== E2R4C5 (Uncharacterized protein), Canis lupus ==

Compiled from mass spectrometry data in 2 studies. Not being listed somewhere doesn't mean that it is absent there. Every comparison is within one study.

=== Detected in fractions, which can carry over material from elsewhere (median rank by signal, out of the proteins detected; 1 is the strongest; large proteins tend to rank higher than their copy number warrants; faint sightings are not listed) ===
* cecum, mucus: rank 180 of 2700 (1 study)
* distal colon, mucus: rank 210 of 3600 (1 study)
* jejunum, mucus: rank 240 of 3500 (1 study)
* duodenum, mucus: rank 250 of 3300 (1 study)
* proximal colon, mucus: rank 250 of 3200 (1 study)
* ileum, mucus: rank 280 of 3100 (1 study)

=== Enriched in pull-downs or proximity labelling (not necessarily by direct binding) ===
* claudin 12 pull-down vs GFP alone, in anti-GFP pull-downs from MDCK-C7 cells expressing tagged human claudins or GFP: 2.1-fold (n=4)